# Probable non-ribosomal peptide synthetase (PA3327), Pseudomonas aeruginosa [Q9HYR8]

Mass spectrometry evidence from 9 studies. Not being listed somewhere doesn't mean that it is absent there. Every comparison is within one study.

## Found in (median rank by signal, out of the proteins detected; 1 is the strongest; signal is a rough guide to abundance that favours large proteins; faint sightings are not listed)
* cultured cells — #380 of 3100 (8 studies, middle half 350 to 590)
* cultured cells (Pseudomonas aeruginosa with Pseudomonas phage phiKZ) — #1200 of 3300 (1 study)
* cultured cells (Pseudomonas aeruginosa with Pseudomonas phage WCHPA-P1) — #1600 of 3400 (1 study)

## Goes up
* piperacillin (4 h) vs untreated 4 h control — Pseudomonas aeruginosa clinical isolate LESB58 grown in cation-adjusted Mueller-Hinton broth — 2.3x (n=4)

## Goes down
* oxaborole-resistant mutant 5 vs wild type — Pseudomonas aeruginosa cultured in LB medium to early stationary phase — 1.9x (n=4)
* oxaborole-resistant mutant 7 vs wild type — Pseudomonas aeruginosa cultured in LB medium to early stationary phase — 1.9x (n=4)
* oxaborole-resistant mutant 10 vs wild type — Pseudomonas aeruginosa cultured in LB medium to early stationary phase — 2.5x (n=4)
* oxaborole-resistant mutant 11 vs wild type — Pseudomonas aeruginosa cultured in LB medium to early stationary phase — 4.2x (n=4)